Rgs18 (Regulator of G-protein signaling 18) in Mus musculus

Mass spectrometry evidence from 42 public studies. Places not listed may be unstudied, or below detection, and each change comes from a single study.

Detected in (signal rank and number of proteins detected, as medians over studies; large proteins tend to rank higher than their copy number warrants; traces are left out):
  marginal zone B cells [rank 180 of 4900 (1 study)]
  splenic marginal zone B cells [rank 180 of 4900 (1 study)]
  mast cells [rank 420 of 6600 (1 study)]
  splenic red pulp macrophages [rank 910 of 6400 (1 study)]
  peritoneal macrophages [rank 1100 of 6800 (1 study)]
  blood basophils [rank 910 of 3700 (1 study)]
  peritoneal mast cells [rank 1200 of 4700 (1 study)]
  blood progenitor cells [rank 1800 of 8300 (1 study)]
  lung neutrophils [rank 1500 of 4000 (2 studies, 1100 to 1900)]
  blood myeloid cells [rank 1900 of 6000 (1 study)]
  bone marrow neutrophils [rank 1600 of 3800 (2 studies, 1500 to 1700)]
  spleen [rank 2600 of 8100 (5 studies, 2300 to 5700)]
  bone marrow [rank 2600 of 7600 (2 studies, 2100 to 3100)]
  hematopoietic progenitor cells [rank 3100 of 6600 (1 study)]
  synovial fluid cells [rank 2100 of 3100 (1 study)]
  N9 microglia [rank 3100 of 6300 (1 study)]
  Ba/F3 cells [rank 3000 of 5700 (1 study)]
  Hoxb8-derived neutrophils [rank 2600 of 3900 (1 study)]
  bone marrow monocytes [rank 2800 of 4100 (1 study)]
  preosteoclasts [rank 3200 of 5600 (1 study)]
  preMegE bone marrow progenitors [rank 2900 of 4200 (1 study)]
  intestinal organoids [rank 3300 of 5300 (2 studies, 2800 to 3700)]
  peritoneal exudate cells [rank 3200 of 4700 (1 study)]
  bone marrow-derived macrophages [rank 3800 of 6300 (4 studies, 2400 to 4400)]
  kidney glomerulus [rank 4500 of 8800 (1 study)]
  bone marrow inflammatory monocytes [rank 3900 of 6700 (1 study)]
  forearm bone [rank 4200 of 6400 (1 study)]
  pelvis [rank 4200 of 6100 (1 study)]
  NSC-34 cells [rank 4400 of 6300 (1 study)]
  visceral adipose tissue [rank 5300 of 8700 (1 study)]
  cortical astrocytes [rank 4600 of 6500 (1 study)]
  subcutaneous adipose tissue [rank 6100 of 8700 (1 study)]

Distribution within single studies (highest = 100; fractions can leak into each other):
  bone marrow 100, spleen 83, lung 40

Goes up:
  day 4 neutrophils vs day 0 progenitors, control cells, in neutrophils differentiated from mouse Hoxb8 cells for 4 days vs mouse Hoxb8 cell-derived progenitors, before differentiation: 1.8× (n=3)
  IL-4 and IL-33 vs untreated, in cultured primary mouse mast cells: 1.7× (n=4)
  Pkp2 conditional knockout vs control, in right ventricle of mice: 1.7× (n=5)
  4 weeks vs 1 week of age, in spleen of C57BL/6J mice: 1.7× (n=10)

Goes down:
  activated vs naive, in primary B cells from mouse lymph nodes: quantified only in Naive (n=3)
  Slc6a6 (TauT) knockout vs wild type, in Lin-negative leukemia stem cells sorted from spleens of leukemic mice: 1.8× (n=5)
  LPS (100 ng/ml, 24 h) vs untrained, in macrophages differentiated in culture from mouse Hoxb8 progenitors with M-CSF: 1.7× (n=4)
  poly(I:C) (10 µg/ml, 24 h) vs untrained, in macrophages differentiated in culture from mouse Hoxb8 progenitors with M-CSF: 2× (n=4)

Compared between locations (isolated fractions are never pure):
  lung vs kidney, in Mus musculus: quantified only in lung (n=3)
  lung vs liver, ZT7, in Mus musculus nuclear extract: quantified only in Lung ZT7 (n=3)
  lung vs liver, ZT10, in Mus musculus nuclear extract: quantified only in Lung ZT10 (n=3)
  sorted mast cells vs total peritoneal exudate cells, in Mus musculus: 8.7× higher (n=6)
  pDC vs cDC1, in Mus musculus: 2.5× higher (n=4)
  pDC vs cDC2, in Mus musculus: 1.6× higher (n=4)

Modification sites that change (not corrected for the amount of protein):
  S218 phosphorylation (Q99PG4): JAK2 V617F vs wild-type JAK2, both untreated, in mouse Ba/F3 pro-B cells expressing JAK2: 1.5× higher (n=4)